## SH2 domain-containing protein 4A (SH2D4A) in Homo sapiens [Q9H788] (entries 1 to 185 of 371)

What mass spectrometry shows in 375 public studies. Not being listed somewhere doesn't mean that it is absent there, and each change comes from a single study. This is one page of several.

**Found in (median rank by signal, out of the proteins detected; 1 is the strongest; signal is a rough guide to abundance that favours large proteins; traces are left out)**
HCT-15 cells	rank 640 of 5400 (1 study)
soleus muscle	rank 720 of 5800 (1 study)
tear fluid	rank 800 of 2700 (6 studies, 560 to 1400)
meibomian gland carcinoma cells	rank 950 of 3800 (1 study)
NCI-H1568 cells	rank 1300 of 7200 (1 study)
mammary epithelial and breast cancer cell lines	rank 1100 of 4300 (1 study)
LX-2 cells	rank 1400 of 7300 (2 studies, 1400 to 1500)
foreskin fibroblasts	rank 1400 of 7200 (1 study)
RCC4 cells	rank 1400 of 6300 (1 study)
trophoblast stem cells	rank 1300 of 5200 (2 studies, 1000 to 1600)
luminal progenitor cells	rank 1400 of 5800 (1 study)
KM12C cells	rank 1500 of 6800 (1 study)
HaCaT cells (Homo sapiens with Human alphaherpesvirus 1)	rank 1400 of 5800 (1 study)
T-REx-293 cells	rank 1700 of 8900 (1 study)
1321N1 cells	rank 1900 of 11000 (1 study)
honeycomb cyst airway	rank 1100 of 3500 (1 study)
mesenchymal stem cells	rank 1600 of 6900 (2 studies, 1400 to 1800)
A549 cells (Homo sapiens with Simian adenovirus Y25 with Severe acute respiratory syndrome coronavirus 2)	rank 1600 of 6400 (1 study)
HFFF-TERT fibroblasts (Homo sapiens with human cytomegalovirus)	rank 1600 of 5800 (1 study)
KM12L4a cells	rank 1600 of 5600 (1 study)
ocular surface	rank 850 of 1600 (1 study)
OECM-1 cells	rank 1800 of 6700 (1 study)
OVCAR-8 cells	rank 1900 of 6600 (1 study)
AsPC-1 cells	rank 1500 of 4000 (3 studies, 1200 to 1700)
Panc 10.05 cells	rank 1700 of 5500 (1 study)
ARPE-19 cells	rank 2200 of 8300 (1 study)
KM12SM cells	rank 2000 of 6700 (1 study)
A-498 cells	rank 1800 of 5300 (2 studies, 1600 to 2000)
organotypic epidermis	rank 2000 of 6700 (1 study)
RPE1 cells	rank 1800 of 5100 (2 studies, 1300 to 2200)
gingival fibroblasts (Homo sapiens with Human alphaherpesvirus 1)	rank 1800 of 5200 (1 study)
A549-hACE2 cells (Homo sapiens with Severe acute respiratory syndrome coronavirus 2)	rank 2100 of 6700 (1 study)
hepatic stellate cells	rank 2000 of 6400 (1 study)
dermal fibroblasts	rank 1900 of 5700 (8 studies, middle half 1100 to 2700)
RMG-1 cells	rank 1300 of 2500 (1 study)
metastatic pancreatic ductal adenocarcinoma tumor	rank 2100 of 7000 (1 study)
HFFF2 cells	rank 2100 of 6700 (1 study)
esophagus	rank 2000 of 6000 (1 study)
A549-hACE2 cells	rank 2200 of 6700 (1 study)
LNCaP AI cells	rank 2200 of 6700 (1 study)
Hep3B2.1-7 cells	rank 2200 of 6600 (1 study)
HFFF-TERT fibroblasts	rank 2300 of 6900 (2 studies, 2200 to 2400)
KGN cells	rank 1700 of 3800 (2 studies, 1200 to 2100)
AC16 cells	rank 2200 of 6500 (2 studies, 2100 to 2400)
SNU-C5 cells (Homo sapiens with Escherichia coli)	rank 2600 of 9100 (1 study)
A549-ACE2 cells	rank 2200 of 6000 (2 studies, 2100 to 2300)
SW1990 cells	rank 2400 of 7000 (1 study)
A549-ACE2 cells (Homo sapiens with Severe acute respiratory syndrome coronavirus 2)	rank 2200 of 6000 (2 studies, 2000 to 2300)
H226 cells	rank 1600 of 3100 (1 study)
A549 cells	rank 2300 of 6500 (24 studies, middle half 1900 to 2900)
HFFF-TERT fibroblasts (Homo sapiens with Vaccinia virus)	rank 2400 of 6900 (2 studies, 2200 to 2500)
osteoblasts	rank 2400 of 7100 (1 study)
Hs 578T cells	rank 2200 of 5600 (2 studies, 1400 to 2900)
renal proximal tubular epithelial cells (Homo sapiens with BK polyomavirus)	rank 2500 of 7500 (1 study)
SNU-423 cells	rank 2400 of 6600 (1 study)
SNU-C5 cells	rank 2600 of 8000 (1 study)
cholangiocytes	rank 2500 of 7500 (1 study)
myotubes	rank 2000 of 4800 (1 study)
HaCaT cells	rank 2700 of 8400 (3 studies, 1300 to 4100)
HCCLM3 cells	rank 2200 of 5800 (1 study)
VCaP cells	rank 2300 of 6300 (2 studies, 2000 to 2700)
renal proximal tubular epithelial cells	rank 2600 of 7500 (1 study)
JJN-3 cells	rank 2700 of 8400 (1 study)
BT-549 cells	rank 2600 of 7500 (1 study)
hTERT RPE-1 cells	rank 2500 of 7100 (3 studies, 1700 to 2500)
OE19 cells	rank 1700 of 3200 (1 study)
1BR3-hTERT cells	rank 2600 of 7400 (1 study)
H4 neuroglioma cells	rank 1800 of 3500 (1 study)
LS180 cells	rank 3200 of 11000 (1 study)
HLE-B3 cells	rank 2100 of 4600 (1 study)
SK-HEP-1 cells	rank 1800 of 3600 (1 study)
podocytes	rank 1600 of 2900 (1 study)
naive pluripotent stem cells	rank 2000 of 4300 (1 study)
Calu-3 cells (Homo sapiens with Severe acute respiratory syndrome coronavirus 2)	rank 2700 of 7400 (4 studies, 1500 to 3200)
A549-ACE2 cells (Homo sapiens with Severe acute respiratory syndrome-related coronavirus)	rank 2300 of 5700 (1 study)
granulosa cells	rank 2000 of 4000 (4 studies, 1300 to 2400)
SK-BR-3 cells	rank 2400 of 5700 (2 studies, 1700 to 3000)
low-grade serous ovarian carcinoma cell lines	rank 2300 of 5500 (1 study)
fibroblasts (Homo sapiens with Murine respirovirus)	rank 2700 of 7300 (1 study)
HPAC cells	rank 2100 of 4300 (2 studies, 1600 to 2500)
C-28/I2 cells	rank 2000 of 3800 (1 study)
SW480 cells	rank 2800 of 7400 (6 studies, 860 to 3900)
Kasumi-1 cells	rank 2200 of 4500 (1 study)
AC16 cells (Homo sapiens with Severe acute respiratory syndrome coronavirus 2)	rank 2100 of 4400 (1 study)
SQ20B cells	rank 1800 of 3200 (1 study)
urothelial cells	rank 2800 of 7500 (1 study)
urothelial cells (Homo sapiens with BK polyomavirus)	rank 2900 of 7500 (1 study)
DLD-1 cells	rank 3100 of 8900 (3 studies, 2800 to 3500)
MRC-5 cells (Homo sapiens with Simian adenovirus Y25 with Severe acute respiratory syndrome coronavirus 2)	rank 2600 of 5900 (1 study)
HT-29 cells	rank 2900 of 7500 (5 studies, 2300 to 4200)
JSQ-3 cells	rank 1900 of 3300 (1 study)
HFE145 cells	rank 1600 of 2400 (1 study)
A549 cells (Homo sapiens with Severe acute respiratory syndrome coronavirus 2)	rank 2200 of 4100 (4 studies, 1900 to 2400)
pancreatic cancer cell lines	rank 2000 of 3500 (1 study)
MRC-5 cells	rank 2300 of 4700 (2 studies)
OE33 cells	rank 2300 of 4600 (2 studies, 1600 to 3000)
skin fibroblasts	rank 2200 of 4100 (6 studies, 610 to 2700)
cardiac fibroblasts	rank 2200 of 3900 (1 study)
skin organoid epidermis	rank 2900 of 7100 (1 study)
colon cancer cells	rank 2700 of 6100 (1 study)
articular chondrocytes	rank 2900 of 7200 (1 study)
colon goblet cells	rank 2800 of 6800 (1 study)
H441 cells	rank 3100 of 7700 (2 studies, 2500 to 3700)
pancreatic islets	rank 2400 of 4700 (1 study)
dental pulp stem cells	rank 2300 of 4400 (1 study)
fibroblasts (Homo sapiens with human cytomegalovirus)	rank 2800 of 6600 (1 study)
Caco-2 cells (Homo sapiens with Severe acute respiratory syndrome coronavirus 2)	rank 2800 of 6300 (2 studies, 2700 to 2900)
cancer-associated fibroblasts	rank 2900 of 6700 (2 studies, 2500 to 3300)
NCI-H838 cells	rank 2000 of 3100 (1 study)
intestinal epithelial cell monolayers	rank 2600 of 5500 (1 study)
osteosarcoma cells	rank 3000 of 7100 (1 study)
RKO cells	rank 3000 of 7100 (4 studies, 1900 to 4700)
bladder cancer cell lines	rank 2500 of 4900 (1 study)
LM2 cells	rank 3100 of 7400 (1 study)
placenta barrier model	rank 3000 of 7000 (1 study)
cervical squamous cell carcinoma cells	rank 2900 of 6300 (1 study)
liver	rank 2800 of 5800 (6 studies, 660 to 3700)
synovial fibroblasts	rank 2800 of 6000 (1 study)
fibroblasts	rank 3100 of 7500 (2 studies, 2700 to 3600)
HCT116 cells	rank 2900 of 6300 (19 studies, middle half 2500 to 3100)
trophectoderm-like cells	rank 3400 of 8600 (1 study)
UM-UC-3 cells	rank 2700 of 5200 (1 study)
myoblasts (Homo sapiens with Zika virus)	rank 2100 of 3300 (1 study)
cancer cell lines	rank 3100 of 6900 (2 studies, 2100 to 4100)
embryonic stem cells	rank 3500 of 9000 (1 study)
pancreatic stellate cells	rank 2400 of 4200 (1 study)
myoblasts	rank 2200 of 3400 (1 study)
T24 cells	rank 3300 of 7700 (2 studies, 2900 to 3700)
BLM cells	rank 3300 of 7700 (1 study)
Huh7 cells	rank 3300 of 7500 (8 studies, middle half 3000 to 3900)
Huh7 cells (Homo sapiens with MERS coronavirus)	rank 3100 of 6900 (1 study)
LNCaP cells	rank 3300 of 7800 (2 studies, 2800 to 3800)
Calu-3 cells	rank 3300 of 7400 (2 studies, 3000 to 3500)
skeletal muscle myotubes	rank 2300 of 3600 (1 study)
coronary artery smooth muscle cells	rank 2300 of 3600 (2 studies, 2100 to 2500)
primary hepatocytes	rank 2800 of 5400 (2 studies, 2500 to 3100)
RPTEC/TERT1 cells	rank 2400 of 4000 (1 study)
LM3 cells	rank 2800 of 5300 (1 study)
colorectal cancer organoids	rank 3100 of 6400 (1 study)
HEK293A cells	rank 2600 of 4400 (1 study)
MDA-MB-231 cells	rank 3100 of 6400 (15 studies, middle half 2400 to 3900)
mesangial cells	rank 3200 of 6800 (1 study)
EBC-1 cells	rank 3300 of 7100 (1 study)
anterior lens capsule	rank 2900 of 5500 (1 study)
A375 cells	rank 3500 of 8000 (5 studies, 2100 to 4200)
KM12 cells	rank 2900 of 5500 (2 studies, 1500 to 4400)
lung	rank 3900 of 9800 (2 studies, 3600 to 4200)
BeWo b30 cells	rank 2500 of 4000 (1 study)
22Rv1 cells	rank 3000 of 5600 (4 studies, 1700 to 3300)
NT2-D1 cells	rank 2800 of 4800 (1 study)
ACHN cells	rank 2300 of 3400 (1 study)
Caki-2 cells	rank 2300 of 3300 (1 study)
TIG-3 cells	rank 3300 of 6700 (1 study)
SCC13 cells	rank 2600 of 4400 (1 study)
Huh7 cells (Homo sapiens with SARS coronavirus)	rank 3200 of 6500 (1 study)
PNT1A cells	rank 2900 of 5300 (1 study)
PC-3 cells	rank 3500 of 7500 (4 studies, 2800 to 4600)
A549 cells (Homo sapiens with Influenza A virus)	rank 3400 of 7100 (4 studies, 2300 to 3900)
bronchial epithelial cells (Homo sapiens with Severe acute respiratory syndrome-related coronavirus)	rank 3000 of 5400 (1 study)
Caco-2 cells	rank 3400 of 7100 (2 studies, 2700 to 4200)
melanoma cells	rank 3500 of 7400 (1 study)
LS1034 cells	rank 3600 of 7900 (1 study)
HMC3 cells	rank 3700 of 8100 (2 studies, 2600 to 4700)
pancreas	rank 3200 of 6300 (2 studies, 2500 to 4000)
U-87 MG cells	rank 3600 of 7900 (2 studies, 2600 to 4600)
bronchial epithelial cells (Homo sapiens with Severe acute respiratory syndrome coronavirus 2)	rank 3000 of 5400 (1 study)
A549 cells (Homo sapiens with Human adenovirus C serotype 5)	rank 3100 of 5600 (1 study)
HFFF-TERT fibroblasts (Homo sapiens with Human betaherpesvirus 5)	rank 3400 of 7000 (2 studies, 3300 to 3600)
AGS cells	rank 3000 of 5300 (3 studies, 2900 to 5200)
GP2d cells	rank 3300 of 6200 (1 study)
bone marrow mesenchymal stem cells	rank 3500 of 7100 (1 study)
bronchial epithelial cells	rank 3100 of 5500 (1 study)
kidney tubular epithelial cells	rank 4000 of 9200 (1 study)
MDA-MB-468 cells	rank 3500 of 6700 (3 studies, 3400 to 3600)
NCI-H1975 cells	rank 3800 of 7900 (1 study)
A2780 cells	rank 3700 of 7600 (2 studies, 3500 to 3900)
HK-2 cells (Homo sapiens with Severe acute respiratory syndrome coronavirus 2)	rank 2800 of 4300 (1 study)
SW620 cells	rank 3700 of 7300 (2 studies, 2700 to 4600)
Ishikawa cells	rank 3500 of 6800 (1 study)
EGI-1 cells	rank 3300 of 5800 (1 study)
MCF7 cells	rank 3800 of 7600 (6 studies, 1700 to 4700)
gastric cancer cell lines	rank 3800 of 7500 (1 study)
OV81.2 cells	rank 3700 of 7200 (1 study)
MCF10A cells	rank 3700 of 7300 (4 studies, 3200 to 4500)
HFF-1 cells	rank 3200 of 5400 (3 studies, 2600 to 3400)